**TMTC3 (Protein O-mannosyl-transferase TMTC3) in Homo sapiens (entries 1 to 290 of 580)**

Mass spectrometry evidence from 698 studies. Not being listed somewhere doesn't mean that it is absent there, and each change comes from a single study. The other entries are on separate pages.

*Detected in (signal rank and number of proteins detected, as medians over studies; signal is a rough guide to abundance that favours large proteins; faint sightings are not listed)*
N/TERT-1 keratinocytes: #590 of 6900 (1 study)
fibroblasts (Homo sapiens with Human betaherpesvirus 5): #660 of 6900 (1 study)
143B cells: #620 of 4500 (1 study)
valve interstitial cells: #810 of 7600 (1 study)
iPSC-derived cardioids: #660 of 4600 (1 study)
iPSC-derived endothelial cells: #860 of 6700 (1 study)
urothelial tumoroids: #670 of 3800 (1 study)
proximal tubular epithelial cells: #910 of 6400 (1 study)
Huh7 cells (Homo sapiens with MERS coronavirus): #960 of 6900 (1 study)
CHME3 cells: #780 of 3800 (1 study)
Flp-In T-REx 293 cells: #1200 of 8300 (1 study)
liver metastasis: #1200 of 7000 (1 study)
osteoblasts: #1200 of 7100 (1 study)
OV231 cells: #1200 of 7200 (1 study)
RH36 cells: #960 of 4300 (1 study)
astrocytes (Homo sapiens with Human immunodeficiency virus 1 with Severe acute respiratory syndrome coronavirus 2): #1100 of 5600 (1 study)
astrocytes (Homo sapiens with Severe acute respiratory syndrome coronavirus 2): #1100 of 5600 (1 study)
temporal artery: #990 of 4200 (1 study)
HSMM-C3 cells: #1000 of 4100 (1 study)
kidney tubular epithelial cells: #1500 of 9200 (1 study)
A549 cells (Homo sapiens with Simian adenovirus Y25 with Severe acute respiratory syndrome coronavirus 2): #1300 of 6400 (1 study)
iPSC-derived cardiomyocyte differentiation culture: #1000 of 4400 (1 study)
organotypic epidermis: #1300 of 6700 (1 study)
fibroblasts (Homo sapiens with Murine respirovirus): #1400 of 7300 (1 study)
myospheres: #800 of 2500 (1 study)
HFFF2 cells: #1400 of 6700 (1 study)
urothelial tumor cells: #1000 of 3700 (1 study)
NCI-H1568 cells: #1400 of 7200 (1 study)
hepatic stellate cells: #1300 of 6400 (1 study)
iPSC-derived astrocytes (Homo sapiens with JC polyomavirus): #1500 of 7600 (1 study)
KM12SM cells: #1400 of 6700 (1 study)
TIG-3 cells: #1400 of 6700 (1 study)
mesangial cells: #1400 of 6800 (1 study)
urothelial cells: #1500 of 7500 (1 study)
Hs 578T cells: #1400 of 5800 (1 study)
Huh7 cells (Homo sapiens with SARS coronavirus): #1400 of 6500 (1 study)
urothelial cells (Homo sapiens with BK polyomavirus): #1600 of 7500 (1 study)
pleura: #1300 of 5500 (1 study)
PEO1 cells: #1400 of 6300 (1 study)
interventricular septum: #1400 of 5400 (1 study)
RD cells: #1600 of 7700 (2 studies, 1200 to 2100)
HEK293A cells: #1200 of 4400 (1 study)
HFF-1 cells (Homo sapiens with Human betaherpesvirus 5): #1300 of 5100 (1 study)
HLE-B3 cells: #1300 of 4600 (1 study)
Huh7 xenograft tumor (Homo sapiens with Mus musculus): #1300 of 4400 (1 study)
fibroblasts: #1500 of 5700 (6 studies, 880 to 1800)
MRC-5 cells: #1500 of 5900 (1 study)
HFFF-TERT fibroblasts (Homo sapiens with Human betaherpesvirus 5): #1700 of 7000 (2 studies, 840 to 2500)
MRC-5 cells (Homo sapiens with Simian adenovirus Y25 with Severe acute respiratory syndrome coronavirus 2): #1600 of 5900 (1 study)
SCC-25 cells: #1200 of 3300 (1 study)
cervical squamous cell carcinoma cells: #1600 of 6300 (1 study)
induced hepatocytes: #1600 of 5900 (1 study)
1BR3-hTERT cells: #1800 of 7400 (1 study)
cultured adipocytes: #1600 of 6000 (1 study)
WI-38 cells: #1000 of 2500 (1 study)
liver sinusoidal endothelial cells: #1700 of 6800 (1 study)
MO3.13 cells: #1200 of 3200 (1 study)
MDA-MB-435 cells: #940 of 2000 (1 study)
limbal epithelial stem cells: #1400 of 4100 (1 study)
HFFF2 cells (Homo sapiens with Human betaherpesvirus 5): #1700 of 6800 (1 study)
LM2 cells: #1800 of 7400 (1 study)
Calu-3 cells (Homo sapiens with Severe acute respiratory syndrome coronavirus 2): #1900 of 7400 (4 studies, 1500 to 3700)
iPSC-derived cardiomyocytes: #1700 of 6200 (5 studies, 1600 to 2000)
Ishikawa cells: #1600 of 5400 (2 studies, 1200 to 2000)
HFFF-TERT fibroblasts (Homo sapiens with Vaccinia virus): #1900 of 6900 (2 studies, 1500 to 2200)
HFFF-TERT fibroblasts: #1900 of 6900 (2 studies, 1500 to 2200)
OVCAR-3 cells: #2100 of 8700 (2 studies, 1300 to 2900)
HaCaT cells (Homo sapiens with Human alphaherpesvirus 1): #1700 of 5800 (1 study)
cancer-associated fibroblasts: #1900 of 6700 (2 studies, 1200 to 2500)
cholangiocytes: #2000 of 7500 (1 study)
KM12C cells: #1900 of 6800 (1 study)
T-REx-293 cells: #1900 of 7100 (2 studies, 1700 to 2100)
skeletal muscle myotubes: #1300 of 3400 (2 studies, 1000 to 1600)
anterior lens capsule: #1700 of 5500 (1 study)
bronchial epithelial cells (Homo sapiens with Severe acute respiratory syndrome coronavirus 2): #1700 of 5400 (1 study)
D283 Med cells: #2300 of 9600 (1 study)
skeletal muscle fibers: #1300 of 2800 (2 studies, 720 to 1800)
iPSC-derived cardiac cells: #2000 of 6800 (1 study)
nasal epithelium ALI culture: #1600 of 4300 (1 study)
bone marrow mesenchymal stem cells: #1800 of 5500 (2 studies, 1400 to 2200)
hepatocyte-like cells: #1400 of 3300 (1 study)
stem cell-derived cerebral organoids: #1800 of 5600 (1 study)
BT-20 cells: #2200 of 8100 (1 study)
HFE145 cells: #1200 of 2400 (1 study)
OKF6/TERT1 cells: #1600 of 4100 (1 study)
Huh7 cells (Homo sapiens with Severe acute respiratory syndrome coronavirus 2): #2100 of 7600 (1 study)
astrocytes: #1700 of 4800 (2 studies, 940 to 2400)
SNU-C5 cells (Homo sapiens with Escherichia coli): #2300 of 9100 (1 study)
nasal epithelium ALI culture (Homo sapiens with Severe acute respiratory syndrome coronavirus 2): #1600 of 4300 (1 study)
MFM223 and MDA-MB-231 cells: #2000 of 6900 (1 study)
bronchial epithelial cells (Homo sapiens with Severe acute respiratory syndrome-related coronavirus): #1800 of 5400 (1 study)
fibroblasts (Homo sapiens with human cytomegalovirus): #2000 of 6600 (1 study)
pelvis bone marrow: #1800 of 5500 (1 study)
foreskin fibroblasts: #1800 of 5100 (2 studies, 1700 to 1800)
lung microvascular endothelial cells: #1700 of 4600 (1 study)
pericytes: #2000 of 6500 (1 study)
skull bone marrow: #1600 of 4300 (1 study)
BJ fibroblasts: #1200 of 2500 (1 study)
glioblastoma stem cells: #1200 of 2500 (1 study)
hESC-derived organoids: #2100 of 7200 (1 study)
aortic smooth muscle cells: #1800 of 5300 (1 study)
cardiac fibroblasts: #1600 of 3900 (1 study)
iPSC-derived astrocytes: #2100 of 6800 (4 studies, 1500 to 3100)
A549 cells (Homo sapiens with Influenza A virus): #2100 of 7100 (4 studies, 1600 to 2300)
SNU-C5 cells: #2300 of 8000 (1 study)
HUVEC: #2100 of 6500 (5 studies, 900 to 4500)
bronchial epithelial cells: #1700 of 4600 (2 studies, 1700 to 1800)
Tig120 fibroblasts: #1500 of 3500 (1 study)
A673 cells: #2000 of 5900 (2 studies)
synovial fibroblasts: #2000 of 6000 (1 study)
AC16 cells: #2100 of 6500 (2 studies, 1800 to 2300)
HT-1080 cells: #2400 of 8500 (2 studies, 2100 to 2700)
SU.86.86 cells: #2300 of 7900 (1 study)
hepatic progenitor cells: #1500 of 3400 (1 study)
MCF7 and T47D cells: #2200 of 7400 (1 study)
293T cells: #2300 of 7600 (1 study)
osteosarcoma cells: #2200 of 7100 (1 study)
T47D cells: #1900 of 5600 (5 studies, 1600 to 2500)
A549 cells (Homo sapiens with Human adenovirus C serotype 5): #2000 of 5600 (1 study)
HaCaT cells: #2200 of 7100 (4 studies, 1700 to 2700)
mesenchymal stem cells: #2100 of 6300 (3 studies, 2000 to 2600)
HFFF-TERT fibroblasts (Homo sapiens with human cytomegalovirus): #2000 of 5800 (1 study)
SK-MEL-28 cells: #2800 of 11000 (1 study)
placenta barrier model: #2200 of 7000 (1 study)
SK-BR-3 cells: #2000 of 5600 (1 study)
Huh7 cells: #2300 of 7300 (10 studies, middle half 1300 to 3100)
craniopharyngioma: #1600 of 3600 (1 study)
293T cells (Homo sapiens with Severe acute respiratory syndrome coronavirus 2): #2300 of 7600 (1 study)
articular chondrocytes: #2300 of 7200 (1 study)
ARPE-19 cells: #2200 of 6600 (2 studies, 1500 to 2900)
dermal fibroblasts: #2000 of 5300 (10 studies, middle half 1500 to 2200)
Merkel cell carcinoma xenograft tumor (Homo sapiens with Mus musculus): #2800 of 11000 (1 study)
MDA-MB-231-LM2 cells: #2000 of 5600 (1 study)
GSC456 glioblastoma stem cells: #2300 of 7000 (1 study)
midbrain organoids: #2200 of 6300 (1 study)
giant cell tumor of bone cells: #2300 of 7000 (1 study)
KM12L4a cells: #2100 of 5600 (1 study)
cerebral organoids: #2200 of 6100 (6 studies, 1700 to 4000)
bone marrow mesenchymal stromal cells: #1900 of 4800 (2 studies, 1800 to 2000)
A549 cells: #2200 of 6500 (23 studies, middle half 2000 to 2500)
embryoid bodies: #2400 of 7200 (1 study)
KM12 cells: #2100 of 5500 (2 studies, 1800 to 2300)
SKOV3-IP1 cells: #2200 of 6300 (1 study)
MDA-MB-468 cells: #2300 of 6700 (3 studies, 2100 to 2900)
EA.hy926 cells: #2500 of 7900 (2 studies, 1400 to 3600)
naive pluripotent stem cells: #1800 of 4300 (1 study)
induced pluripotent stem cells: #2400 of 7500 (16 studies, middle half 1900 to 3000)
HFF-1 cells: #2100 of 5400 (3 studies, 1400 to 2200)
DAOY cells: #2200 of 5900 (2 studies, 1700 to 2600)
iPSC-derived neural cells: #2600 of 8300 (1 study)
meibomian gland carcinoma cells: #1700 of 3800 (1 study)
iPSC-derived neurons: #2400 of 7400 (4 studies, 2100 to 3800)
MCF-7 cells: #2300 of 6400 (19 studies, middle half 1500 to 2600)
dermal microvascular endothelial cells: #2300 of 6700 (2 studies, 1600 to 3100)
skin fibroblasts: #1800 of 4100 (8 studies, middle half 1600 to 2400)
ACH-3P cells: #1500 of 2600 (1 study)
tumor: #2300 of 6200 (1 study)
prefrontal cortex: #2600 of 8500 (1 study)
GAMG cells: #2400 of 7000 (2 studies, 2000 to 2800)
RPE1 cells: #2000 of 4600 (3 studies, 1400 to 3000)
placental villi (Homo sapiens with Zika virus): #1700 of 3200 (1 study)
hepatocytes: #2100 of 5100 (3 studies, 1900 to 2600)
NCI-H23 cells: #2300 of 6100 (2 studies, 650 to 3900)
lung tumor: #2400 of 6600 (3 studies, 2200 to 4000)
epidermal keratinocytes: #1700 of 3400 (2 studies)
bile duct: #2000 of 4600 (1 study)
retinal pigment epithelium: #2500 of 7100 (1 study)
synovial membrane: #2500 of 7000 (1 study)
WM239A cells: #2500 of 7200 (1 study)
LNCaP AI cells: #2500 of 6700 (1 study)
epidermis of skin equivalent: #1800 of 3700 (1 study)
SUM159PT cells: #2200 of 5600 (5 studies, 1000 to 4200)
QBI-293 cells: #2500 of 7000 (1 study)
OV81.2 cells: #2500 of 7200 (1 study)
HMC3 cells: #2700 of 8100 (2 studies, 2600 to 2800)
HEK293 cells: #2500 of 6900 (35 studies, middle half 2000 to 3100)
pericytes (Homo sapiens with Human immunodeficiency virus 1 with Severe acute respiratory syndrome coronavirus 2): #2400 of 6500 (1 study)
occipital artery: #2000 of 4200 (1 study)
pericytes (Homo sapiens with Severe acute respiratory syndrome coronavirus 2): #2400 of 6500 (1 study)
A549-hACE2 cells (Homo sapiens with Severe acute respiratory syndrome coronavirus 2): #2500 of 6700 (1 study)
A549-hACE2 cells: #2500 of 6700 (1 study)
KCNR cells: #2800 of 8700 (1 study)
PNT1A cells: #2200 of 5300 (1 study)
brain: #2300 of 5500 (2 studies, 1500 to 3100)
LX-2 cells: #2600 of 7300 (2 studies, 2600 to 2700)
placental villi: #1700 of 3200 (1 study)
MCF10A cells: #2600 of 7200 (5 studies, 2100 to 2900)
BxPC-3 cells: #1800 of 3400 (2 studies)
granulosa cells: #2200 of 5200 (2 studies, 2000 to 2400)
iPSC-derived retinal pigment epithelium: #2700 of 7600 (1 study)
stem cell-derived cardiomyocyte aggregates: #2000 of 4000 (1 study)
DLD-1 cells: #2600 of 6800 (4 studies, 2100 to 2900)
lentoid bodies: #2900 of 8700 (1 study)
Calu-3 cells: #2700 of 7400 (2 studies, 1800 to 3600)
amnion: #1400 of 2100 (1 study)
keratinocytes: #2000 of 4000 (5 studies, 1600 to 2600)
HBLAK cells: #1500 of 2400 (1 study)
K029A cells: #2600 of 6600 (1 study)
CuFi-5 cells: #1900 of 3700 (1 study)
HCCLM3 cells: #2400 of 5800 (1 study)
thyroid gland: #2000 of 4000 (1 study)
glioma stem cells: #3000 of 8500 (2 studies, 2800 to 3100)
H4 cells: #2300 of 5100 (1 study)
hTERT RPE-1 cells: #2800 of 7800 (2 studies, 2000 to 3700)
esophagus: #2200 of 4600 (4 studies, 1100 to 3600)
LGG275 astrocytoma cells: #2300 of 5300 (1 study)
A-498 cells: #2800 of 7400 (1 study)
trophoblast stem cells: #2300 of 5200 (2 studies, 1500 to 3200)
brown adipocytes: #1800 of 3100 (1 study)
KYSE-270 cells: #2900 of 8300 (1 study)
PSN1 cells: #3000 of 8900 (1 study)
HEK293T cells: #2600 of 6300 (27 studies, middle half 2000 to 3300)
A375R cells: #2400 of 5600 (1 study)
HepG2 cells: #2900 of 7700 (13 studies, middle half 2300 to 2900)
ovarian clear cell carcinoma cells: #2600 of 6100 (1 study)
coronary artery smooth muscle cells: #2000 of 3800 (1 study)
embryonic stem cells: #2800 of 7200 (5 studies, 1300 to 3200)
kidney: #2600 of 6400 (1 study)
SH-SY5Y cells: #3000 of 8400 (9 studies, middle half 2700 to 3300)
NCI-H838 cells: #1800 of 3100 (1 study)
iPSC-derived myoblasts: #2500 of 5700 (1 study)
gastric cancer cell lines: #2800 of 7500 (1 study)
SNU-423 cells: #2700 of 6600 (1 study)
hCMEC/D3 cells: #2400 of 5500 (2 studies, 2000 to 2800)
glioblastoma cells: #2800 of 7200 (3 studies, 1600 to 2800)
HFF cells infected with parasites (Toxoplasma gondii with Homo sapiens): #2100 of 4000 (1 study)
low-grade serous ovarian carcinoma cell lines: #2500 of 5500 (1 study)
neural stem cells: #3000 of 8400 (2 studies, 2500 to 3500)
LM3 cells: #2400 of 5300 (1 study)
trophectoderm-like cells: #3100 of 8600 (1 study)
pancreatic duct-like organoids: #2400 of 5200 (2 studies, 2000 to 2800)
BT-474 cells: #2900 of 7700 (2 studies, 2600 to 3200)
brain microvascular endothelial cells: #2300 of 4900 (5 studies, 1500 to 2800)
BE(2)-C cells: #2900 of 7400 (1 study)
NCI-H1650 cells: #1900 of 3300 (1 study)
MAST109 cells: #3100 of 8700 (1 study)
renal proximal tubular epithelial cells: #2900 of 7500 (1 study)
MEL202 R625G-DEG cells: #3000 of 7900 (1 study)
head and neck squamous cell carcinoma tumor: #3200 of 9200 (1 study)
skin tumor: #2700 of 6500 (1 study)
Caco-2 cells: #2400 of 5200 (3 studies, 2100 to 2600)
cardiac organoids: #2400 of 5000 (2 studies, 2100 to 2700)
NCI-H660 cells: #3300 of 9500 (1 study)
HEK293 Flp-In cells: #3100 of 8400 (1 study)
MDA-MB-231 cells: #2500 of 5300 (20 studies, middle half 2100 to 2900)
DKFZ-BT66 cells: #2600 of 5700 (1 study)
coronary artery endothelial cells: #2400 of 4800 (1 study)
iPS cells: #2100 of 3800 (4 studies, 2000 to 2300)
MKN45 cells: #1700 of 2400 (1 study)
kidney organoids: #2200 of 4200 (1 study)
prostate cancer cells: #3100 of 8400 (2 studies, 3000 to 3300)
BT-549 cells: #2900 of 7200 (2 studies, 2900 to 3000)
HFF-1 cells (Homo sapiens with Monkeypox virus): #1900 of 3000 (1 study)
A375 cells: #3100 of 8000 (5 studies, 2400 to 4500)
HepaRG cells: #1700 of 2400 (1 study)
renal proximal tubular epithelial cells (Homo sapiens with BK polyomavirus): #3000 of 7500 (1 study)
colorectal cancer organoids: #2800 of 6300 (2 studies, 2400 to 3100)
small airway: #1800 of 2600 (1 study)
PC-3 cells: #2800 of 6600 (8 studies, middle half 2000 to 3300)
umbilical vein endothelial cells: #2700 of 5900 (3 studies, 1700 to 2700)
H441 cells: #3000 of 7600 (3 studies, 1900 to 3600)
diffuse intrinsic pontine glioma cells: #2200 of 3800 (1 study)
H226 cells: #2000 of 3100 (1 study)
HT-29 cells: #3200 of 8300 (4 studies, 2900 to 3900)
1321N1 cells: #3700 of 11000 (1 study)
EBC-1 cells: #3000 of 7100 (1 study)
KGN cells: #2200 of 3800 (2 studies, 2000 to 2300)
HSC-6 cells: #2000 of 3200 (1 study)
U2OS cells: #2900 of 6700 (11 studies, middle half 2700 to 3700)
dermal lymphatic endothelial cells: #2400 of 4600 (1 study)
MKL-1 cells (Homo sapiens with Merkel cell polyomavirus): #2200 of 3900 (1 study)
pluripotent stem cells: #2700 of 5600 (1 study)
HPAC cells: #2800 of 6100 (1 study)
SK-HEP-1 cells: #2200 of 3600 (1 study)
A431 cells: #3200 of 7900 (3 studies, 2600 to 4200)
skin organoid epidermis: #3000 of 7100 (1 study)
pancreatic tumor: #3300 of 8200 (2 studies, 2300 to 4200)
H4 neuroglioma cells: #2100 of 3500 (1 study)
Huh1 cells: #2800 of 5900 (2 studies, 1600 to 3900)
Hep3B2.1-7 cells: #2900 of 6600 (1 study)
cardiac microtissue: #2100 of 3300 (1 study)
bladder cancer cell lines: #2500 of 4900 (1 study)
left ventricle: #2700 of 5600 (2 studies, 2400 to 3100)
22Rv1 cells: #2700 of 5500 (4 studies, 2300 to 2800)
N/TERT keratinocytes: #2500 of 4700 (1 study)
SNU-387 cells: #2900 of 6300 (2 studies, 2100 to 3800)
carotid atherosclerotic plaque: #2500 of 4400 (1 study)
HEK293T cells (Homo sapiens with Severe acute respiratory syndrome coronavirus 2): #2700 of 5200 (1 study)
A549 cells (Homo sapiens with Severe acute respiratory syndrome coronavirus 2): #2500 of 4500 (3 studies, 2300 to 3100)
myotubes: #2200 of 3700 (2 studies, 1700 to 2800)